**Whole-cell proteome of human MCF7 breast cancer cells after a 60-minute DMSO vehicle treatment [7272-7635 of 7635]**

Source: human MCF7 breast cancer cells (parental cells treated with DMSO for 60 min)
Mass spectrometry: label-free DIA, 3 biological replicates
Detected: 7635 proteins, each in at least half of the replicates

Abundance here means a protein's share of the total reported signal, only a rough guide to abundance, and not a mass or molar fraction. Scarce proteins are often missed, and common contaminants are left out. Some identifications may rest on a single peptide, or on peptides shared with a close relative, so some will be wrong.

Rank,Gene,Protein id,Share (ppm),Detected in
7272,CEP63,Q96MT8,0.91,3/3
7273,ZDHHC18,Q9NUE0,0.9,3/3
7274,IFT81,Q8WYA0,0.9,2/3
7275,ADGRB3,O60242,0.9,3/3
7276,ZACN,Q401N2,0.89,2/3
7277,FGGY,Q96C11,0.89,3/3
7278,AIG1,Q9NVV5,0.88,3/3
7279,NAGPA,Q9UK23,0.88,3/3
7280,SPHK2,Q9NRA0,0.88,3/3
7281,RAB31,Q13636,0.87,3/3
7282,ANAPC11,Q9NYG5,0.87,3/3
7283,RASEF,Q8IZ41,0.87,3/3
7284,METAP1D,Q6UB28,0.86,3/3
7285,TUFT1,Q9NNX1,0.86,3/3
7286,JADE2,Q9NQC1,0.86,3/3
7287,ERCC6,Q03468,0.86,3/3
7288,B4GALNT1,Q00973,0.86,2/3
7289,KREMEN2,Q8NCW0,0.86,3/3
7290,COMMD8,Q9NX08,0.86,3/3
7291,FAM50B,Q9Y247,0.86,3/3
7292,GPSM2,P81274,0.86,3/3
7293,MIEF1,Q9NQG6,0.86,3/3
7294,STN1,Q9H668,0.85,3/3
7295,SLC35D1,Q9NTN3,0.85,3/3
7296,OSCP1,Q8WVF1,0.84,3/3
7297,C19orf12,Q9NSK7,0.84,3/3
7298,CGREF1,Q99674,0.84,3/3
7299,COL5A1,P20908,0.84,2/3
7300,SUMO3,P55854,0.84,3/3
7301,HERPUD2,Q9BSE4,0.83,2/3
7302,OR13D1,Q8NGV5,0.82,2/3
7303,ZNF276,Q8N554,0.82,2/3
7304,MANBAL,Q9NQG1,0.82,3/3
7305,SMIM11,P58511,0.82,3/3
7306,ESR1,P03372,0.82,3/3
7307,MSANTD7,A0A1W2PQ72,0.81,3/3
7308,C5AR2,Q9P296,0.81,3/3
7309,PLA2G4E,Q3MJ16,0.8,2/3
7310,MPZL2,O60487,0.79,3/3
7311,PLK2,Q9NYY3,0.79,3/3
7312,BICRA,Q9NZM4,0.78,3/3
7313,KALRN,O60229,0.78,3/3
7314,AHR,P35869,0.78,3/3
7315,TECPR1,Q7Z6L1,0.77,2/3
7316,ATP6V1C2,Q8NEY4,0.77,3/3
7317,TUBB8,Q3ZCM7,0.77,2/3
7318,SRD5A3,Q9H8P0,0.77,3/3
7319,RNF10,Q8N5U6,0.77,3/3
7320,RWDD2A,Q9UIY3,0.77,3/3
7321,AKR1C2,P52895,0.76,3/3
7322,COQ10B,Q9H8M1,0.76,3/3
7323,TRMT13,Q9NUP7,0.76,3/3
7324,UBE2Q2,Q8WVN8,0.76,3/3
7325,ATP23,Q9Y6H3,0.76,3/3
7326,PDZRN3,Q9UPQ7,0.76,3/3
7327,GTF2H2C,Q6P1K8,0.76,3/3
7328,PPDPF,Q9H3Y8,0.75,3/3
7329,ZDHHC4,Q9NPG8,0.75,2/3
7330,TMEM39B,Q9GZU3,0.75,3/3
7331,IGFALS,P35858,0.75,3/3
7332,RBMS1,P29558,0.75,3/3
7333,TMC4,Q7Z404,0.74,2/3
7334,MTF2,Q9Y483,0.74,3/3
7335,TMUB2,Q71RG4,0.74,2/3
7336,SDC1,P18827,0.74,3/3
7337,ETV3,P41162,0.74,3/3
7338,PAK1,Q13153,0.73,3/3
7339,LOC128092252,A0A6Q8PGL7,0.73,2/3
7340,UPF3A,Q9H1J1,0.73,3/3
7341,ERCC8,Q13216,0.73,3/3
7342,FXN,Q16595,0.73,2/3
7343,STK16,O75716,0.73,3/3
7344,MYO10,Q9HD67,0.72,3/3
7345,CSNK1G3,Q9Y6M4,0.72,2/3
7346,CDK19,Q9BWU1,0.72,3/3
7347,UBTD2,Q8WUN7,0.72,3/3
7348,YAE1,Q9NRH1,0.72,3/3
7349,SENP2,Q9HC62,0.72,2/3
7350,TRERF1,Q96PN7,0.72,3/3
7351,GJB3,O75712,0.72,3/3
7352,UBE2E2,Q96LR5,0.72,3/3
7353,SEPTIN6,Q14141,0.71,3/3
7354,SLC48A1,Q6P1K1,0.71,3/3
7355,CMC4,P56277,0.71,2/3
7356,SYNE4,Q8N205,0.7,2/3
7357,ITPKA,P23677,0.7,3/3
7358,E4F1,Q66K89,0.7,3/3
7359,RTN2,O75298,0.7,3/3
7360,ABCB5,Q2M3G0,0.7,2/3
7361,TMCO4,Q5TGY1,0.7,3/3
7362,TMCC1,O94876,0.7,3/3
7363,FBRSL1,Q9HCM7,0.7,2/3
7364,CDIN1,Q9Y2V0,0.7,3/3
7365,SETD1B,Q9UPS6,0.69,3/3
7366,FABP6,P51161,0.68,3/3
7367,TSPAN3,O60637,0.68,3/3
7368,DCAF10,Q5QP82,0.68,3/3
7369,ZBTB41,Q5SVQ8,0.68,2/3
7370,CYP2J2,P51589,0.68,2/3
7371,ZNF292,O60281,0.68,3/3
7372,SHB,Q15464,0.68,3/3
7373,SYNE3,Q6ZMZ3,0.68,3/3
7374,SRCIN1,Q9C0H9,0.67,3/3
7375,SLC38A9,Q8NBW4,0.66,3/3
7376,CENPV,Q7Z7K6,0.66,3/3
7377,TCEAL1,Q15170,0.66,3/3
7378,UBL7,Q96S82,0.66,3/3
7379,STARD5,Q9NSY2,0.66,2/3
7380,PTTG1IP,P53801,0.65,3/3
7381,PLEKHA3,Q9HB20,0.65,2/3
7382,MFSD5,Q6N075,0.65,3/3
7383,OGFRL1,Q5TC84,0.65,3/3
7384,ASB1,Q9Y576,0.64,3/3
7385,SLX4IP,Q5VYV7,0.63,3/3
7386,AMER1,Q5JTC6,0.63,3/3
7387,TUSC1,Q2TAM9,0.63,3/3
7388,ESRRB,O95718,0.63,2/3
7389,RBBP8NL,Q8NC74,0.63,3/3
7390,OTX1,P32242,0.62,3/3
7391,VWA1,Q6PCB0,0.62,2/3
7392,NSUN3,Q9H649,0.62,3/3
7393,TROAP,Q12815,0.62,3/3
7394,TRIM23,P36406,0.62,3/3
7395,BTRC,Q9Y297,0.62,3/3
7396,JADE1,Q6IE81,0.62,3/3
7397,MFSD14B,Q5SR56,0.62,3/3
7398,DNAJC25,Q9H1X3,0.61,3/3
7399,RCHY1,Q96PM5,0.61,3/3
7400,SENP8,Q96LD8,0.6,3/3
7401,ZNF362,Q5T0B9,0.6,3/3
7402,ZNF672,Q499Z4,0.6,3/3
7403,TMCO6,Q96DC7,0.6,3/3
7404,FAM117B,Q6P1L5,0.6,3/3
7405,SNAPC5,O75971,0.6,2/3
7406,ACP3,P15309,0.6,3/3
7407,SERINC5,Q86VE9,0.59,2/3
7408,FKRP,Q9H9S5,0.59,2/3
7409,E2F3,O00716,0.59,3/3
7410,FARP1,Q9Y4F1,0.59,3/3
7411,ARHGAP11A,Q6P4F7,0.59,3/3
7412,PRG4,Q92954,0.58,2/3
7413,AMIGO1,Q86WK6,0.58,3/3
7414,ANKRD13B,Q86YJ7,0.58,3/3
7415,TMEM62,Q0P6H9,0.58,3/3
7416,FBXO5,Q9UKT4,0.58,3/3
7417,CASP9,P55211,0.58,2/3
7418,CETN3,O15182,0.58,2/3
7419,PEX10,O60683,0.57,2/3
7420,MTCL1,Q9Y4B5,0.57,2/3
7421,PPFIBP2,Q8ND30,0.57,2/3
7422,TMPRSS13,Q9BYE2,0.57,3/3
7423,RASA3,Q14644,0.56,3/3
7424,SDHAF1,A6NFY7,0.56,3/3
7425,MAP3K1,Q13233,0.56,3/3
7426,KCTD2,Q14681,0.56,3/3
7427,TMEM184B,Q9Y519,0.56,2/3
7428,RASA2,Q15283,0.55,3/3
7429,ARHGAP28,Q9P2N2,0.54,3/3
7430,SIKE1,Q9BRV8,0.54,2/3
7431,ZBTB9,Q96C00,0.54,3/3
7432,RHPN1,Q8TCX5,0.54,3/3
7433,ZSCAN20,P17040,0.54,3/3
7434,BRF2,Q9HAW0,0.53,3/3
7435,POT1,Q9NUX5,0.53,3/3
7436,SLC36A1,Q7Z2H8,0.53,3/3
7437,ZFP36L2,P47974,0.52,3/3
7438,GMCL1,Q96IK5,0.52,3/3
7439,LEPROT,O15243,0.52,3/3
7440,HTRA1,Q92743,0.52,3/3
7441,SLC27A1,Q6PCB7,0.51,3/3
7442,MASP1,P48740,0.51,3/3
7443,CYP4F22,Q6NT55,0.51,3/3
7444,POLR1H,Q9P1U0,0.51,2/3
7445,COA5,Q86WW8,0.51,3/3
7446,NPHP4,O75161,0.5,3/3
7447,PRKD1,Q15139,0.5,2/3
7448,TMEM14DP/TMEM14B,A8MWL7,0.5,2/3
7449,RUBCN,Q92622,0.49,3/3
7450,CFAP97,Q9P2B7,0.48,3/3
7451,PHTF2,Q8N3S3,0.48,3/3
7452,HACD1,B0YJ81,0.48,3/3
7453,MDM4,O15151,0.48,3/3
7454,MAK/CILK1,P20794,0.47,3/3
7455,B4GALT5,O43286,0.47,2/3
7456,SLC39A9,Q9NUM3,0.47,3/3
7457,HIRIP3,Q9BW71,0.47,2/3
7458,RWDD3,Q9Y3V2,0.46,3/3
7459,DNASE1L1,P49184,0.46,3/3
7460,MKNK1,Q9BUB5,0.46,3/3
7461,MED26,O95402,0.46,3/3
7462,LNX2,Q8N448,0.45,3/3
7463,CCDC126,Q96EE4,0.45,2/3
7464,C1orf159,Q96HA4,0.45,3/3
7465,ZNF696,Q9H7X3,0.45,2/3
7466,ANO1,Q5XXA6,0.44,3/3
7467,SFMBT1,Q9UHJ3,0.44,2/3
7468,COL6A3,P12111,0.44,2/3
7469,UVSSA,Q2YD98,0.44,2/3
7470,TNRC6B,Q9UPQ9,0.43,2/3
7471,SOX12,O15370,0.43,3/3
7472,SZT2,Q5T011,0.42,3/3
7473,ITGA8,P53708,0.42,2/3
7474,JMJD4,Q9H9V9,0.42,2/3
7475,RNF34,Q969K3,0.42,2/3
7476,PLEK,P08567,0.42,2/3
7477,PDE7A,Q13946,0.41,2/3
7478,MMP24OS,A0A0U1RRL7,0.41,2/3
7479,RIT1,Q92963,0.41,3/3
7480,SMURF1,Q9HCE7,0.4,2/3
7481,SFR1,Q86XK3,0.4,3/3
7482,TSPAN31,Q12999,0.4,3/3
7483,GLS2,Q9UI32,0.4,3/3
7484,TMEM276,P0DTL5,0.4,3/3
7485,H3-3A,P84243,0.39,3/3
7486,WDR62,O43379,0.39,2/3
7487,METTL6,Q8TCB7,0.39,3/3
7488,ADCY2,Q08462,0.39,3/3
7489,TPK1,Q9H3S4,0.39,3/3
7490,RNF111,Q6ZNA4,0.39,2/3
7491,ZNF335,Q9H4Z2,0.39,2/3
7492,PPP2R3B,Q9Y5P8,0.38,2/3
7493,RAD51D,O75771,0.38,3/3
7494,FBXO33,Q7Z6M2,0.38,3/3
7495,ARMC7,Q9H6L4,0.38,2/3
7496,FAM193B,Q96PV7,0.38,3/3
7497,VAMP2,P63027,0.38,2/3
7498,GRAMD2B,Q96HH9,0.37,2/3
7499,SACS,Q9NZJ4,0.37,2/3
7500,IFT172,Q9UG01,0.37,3/3
7501,CBARP,Q8N350,0.37,3/3
7502,MCAM,P43121,0.37,2/3
7503,REPS2,Q8NFH8,0.37,3/3
7504,OTUB2,Q96DC9,0.36,2/3
7505,ANKIB1,Q9P2G1,0.36,3/3
7506,RNF168,Q8IYW5,0.35,3/3
7507,COL9A2,Q14055,0.35,3/3
7508,TMA7,Q9Y2S6,0.35,3/3
7509,NFKBIL1,Q9UBC1,0.35,2/3
7510,CCNE1,P24864,0.35,3/3
7511,CISD3,P0C7P0,0.34,3/3
7512,ZFPM1,Q8IX07,0.34,3/3
7513,RTEL1,Q9NZ71,0.34,3/3
7514,RPS6KA6,Q9UK32,0.34,3/3
7515,NRBP2,Q9NSY0,0.34,2/3
7516,KANK1,Q14678,0.34,3/3
7517,ZNF584,Q8IVC4,0.34,3/3
7518,ZBTB4,Q9P1Z0,0.33,2/3
7519,ABHD14A,Q9BUJ0,0.33,2/3
7520,CCDC149,Q6ZUS6,0.33,3/3
7521,ZNF467,Q7Z7K2,0.33,2/3
7522,SPPL3,Q8TCT6,0.33,3/3
7523,MED12L,Q86YW9,0.32,2/3
7524,TAFAZZIN,Q16635,0.32,3/3
7525,CDCA3,Q99618,0.32,3/3
7526,DOK7,Q18PE1,0.32,3/3
7527,MLXIP,Q9HAP2,0.32,3/3
7528,ABITRAM,Q9NX38,0.31,2/3
7529,CD99,P14209,0.31,2/3
7530,CEBPZOS,A8MTT3,0.31,3/3
7531,CRCP,O75575,0.31,3/3
7532,MOCOS,Q96EN8,0.3,3/3
7533,FSIP2,Q5CZC0,0.3,2/3
7534,NCS1,P62166,0.3,3/3
7535,STK17B,O94768,0.3,3/3
7536,IRX5,P78411,0.29,3/3
7537,GMPR,P36959,0.28,3/3
7538,DNAJB9,Q9UBS3,0.28,2/3
7539,MDK,P21741,0.28,3/3
7540,ANKRD9,Q96BM1,0.28,3/3
7541,KPNA5,O15131,0.27,2/3
7542,FAM219B,Q5XKK7,0.27,3/3
7543,GGNBP2,Q9H3C7,0.27,2/3
7544,DEDD,O75618,0.27,3/3
7545,CERS1,P27544,0.27,2/3
7546,CBY2,Q8NA61,0.27,3/3
7547,EXTL3,O43909,0.27,2/3
7548,ZNF367,Q7RTV3,0.26,3/3
7549,USP27X,A6NNY8,0.26,3/3
7550,CES2,O00748,0.26,3/3
7551,PRR5,P85299,0.25,3/3
7552,ASB7,Q9H672,0.25,2/3
7553,KLRG2,A4D1S0,0.25,3/3
7554,INSIG2,Q9Y5U4,0.25,3/3
7555,HMGN3,Q15651,0.25,3/3
7556,CHD9,Q3L8U1,0.24,3/3
7557,WDR25,Q64LD2,0.24,3/3
7558,MFSD9,Q8NBP5,0.24,3/3
7559,GRK3,P35626,0.24,2/3
7560,AEBP1,Q8IUX7,0.24,2/3
7561,H2AX,P16104,0.24,3/3
7562,SLC36A4,Q6YBV0,0.23,2/3
7563,SNX16,P57768,0.23,3/3
7564,HEXIM2,Q96MH2,0.23,2/3
7565,DUSP9,Q99956,0.23,3/3
7566,TCEA3,O75764,0.22,3/3
7567,RNLS,Q5VYX0,0.22,2/3
7568,HEMK1,Q9Y5R4,0.22,2/3
7569,TBC1D14,Q9P2M4,0.22,2/3
7570,ZNF652,Q9Y2D9,0.21,2/3
7571,PIGN,O95427,0.2,2/3
7572,ABTB2,Q8N961,0.2,3/3
7573,MT2A,P02795,0.2,2/3
7574,TATDN2,Q93075,0.2,3/3
7575,F13A1,P00488,0.19,2/3
7576,GTF3A,Q92664,0.19,3/3
7577,ZNF250,P15622,0.19,3/3
7578,VCAN,P13611,0.19,2/3
7579,SLF1,Q9BQI6,0.19,3/3
7580,FHDC1,Q9C0D6,0.19,3/3
7581,FSCB,Q5H9T9,0.18,3/3
7582,WDR83OS,Q9Y284,0.18,3/3
7583,APEX2,Q9UBZ4,0.18,3/3
7584,SPIRE2,Q8WWL2,0.17,3/3
7585,TOB2,Q14106,0.17,3/3
7586,TNRC6A,Q8NDV7,0.17,3/3
7587,CNK3/IPCEF1/CNKSR3,G9CGD6,0.17,3/3
7588,FBXL4,Q9UKA2,0.17,2/3
7589,TTC14,Q96N46,0.17,2/3
7590,HES1,Q14469,0.17,2/3
7591,NFATC3,Q12968,0.15,2/3
7592,BDH2,Q9BUT1,0.15,2/3
7593,PTPN18,Q99952,0.15,3/3
7594,NBDY,A0A0U1RRE5,0.15,3/3
7595,FHIP1B,Q8N612,0.15,2/3
7596,TET2,Q6N021,0.14,3/3
7597,CD14,P08571,0.14,3/3
7598,VPS37B,Q9H9H4,0.14,2/3
7599,KLHL26,Q53HC5,0.14,2/3
7600,ZNF7,P17097,0.14,3/3
7601,BMP7,P18075,0.13,3/3
7602,POLR2M,P0CAP2,0.13,2/3
7603,COPZ2,Q9P299,0.13,3/3
7604,FOXO6,A8MYZ6,0.13,3/3
7605,DGCR6/DGCR6L,Q14129,0.13,2/3
7606,FOXO1,Q12778,0.12,2/3
7607,TRAM2,Q15035,0.12,2/3
7608,CKB,P12277,0.11,2/3
7609,SIK2,Q9H0K1,0.11,3/3
7610,TMEM275,A0A0U1RQS6,0.1,3/3
7611,MBOAT1,Q6ZNC8,0.098,3/3
7612,PRAG1,Q86YV5,0.094,2/3
7613,CIR1,Q86X95,0.084,2/3
7614,CNST,Q6PJW8,0.084,2/3
7615,MPND,Q8N594,0.083,2/3
7616,UBTD1,Q9HAC8,0.08,3/3
7617,ZCCHC7,Q8N3Z6,0.077,3/3
7618,JARID2,Q92833,0.077,2/3
7619,SS18L1,O75177,0.068,3/3
7620,SLC35D2,Q76EJ3,0.067,2/3
7621,KIF3C,O14782,0.066,3/3
7622,ATN1,P54259,0.065,2/3
7623,RIC8B,Q9NVN3,0.059,3/3
7624,ZNF280D,Q6N043,0.058,2/3
7625,PJA2,O43164,0.057,3/3
7626,ZNF324/ZNF324B,O75467,0.055,3/3
7627,ZNF496,Q96IT1,0.052,3/3
7628,EFNB1,P98172,0.045,3/3
7629,NUAK2,Q9H093,0.043,2/3
7630,FMO4,P31512,0.039,2/3
7631,GPBP1,Q86WP2,0.032,2/3
7632,CLDN4,O14493,0.03,3/3
7633,HROB,Q8N3J3,0.029,2/3
7634,ZNF354A,O60765,0.018,2/3
7635,CLSPN,Q9HAW4,0.0097,2/3